## Paracoccidioides brasiliensis PADG_00637 (Arginase)

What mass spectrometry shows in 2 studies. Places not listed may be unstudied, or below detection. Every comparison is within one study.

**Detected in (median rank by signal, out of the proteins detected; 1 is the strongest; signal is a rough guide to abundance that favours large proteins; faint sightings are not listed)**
yeast cells [rank 600 of 1200 (1 study)]
cultured cells [rank 750 of 1800 (1 study)]

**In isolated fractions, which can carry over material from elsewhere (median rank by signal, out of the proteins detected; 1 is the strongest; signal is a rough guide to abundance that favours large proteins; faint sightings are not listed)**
cultured cells, extracellular vesicles [rank 120 of 660 (1 study)]